Mus musculus Higd1b, HIG1 domain family member 1B

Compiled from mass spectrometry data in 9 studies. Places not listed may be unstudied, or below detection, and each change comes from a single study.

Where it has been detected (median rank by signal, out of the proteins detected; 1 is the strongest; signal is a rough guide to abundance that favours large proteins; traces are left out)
- brain endothelial cells: rank 1300 of 5500 (3 studies, 1100 to 1400)
- astrocytes: rank 3000 of 5500 (1 study)
- cardiomyocytes: rank 3400 of 5500 (1 study)
- heart: rank 3800 of 5500 (1 study)

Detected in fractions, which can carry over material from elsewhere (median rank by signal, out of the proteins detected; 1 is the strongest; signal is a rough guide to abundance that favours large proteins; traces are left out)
- brain microvessels, microvascular fragments: rank 1200 of 9100 (1 study)

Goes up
- PolgA mtDNA mutator vs wild type, both sedentary — striatum of 30-week-old male mice — 1.4x (n=4)

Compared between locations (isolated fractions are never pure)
- brain capillary fraction vs whole brain lysate — Mus musculus — 15x higher (n=4)
- isolated brain endothelial cells vs full brain tissue — Mus musculus — quantified only in Brain endothelial cells (n=4)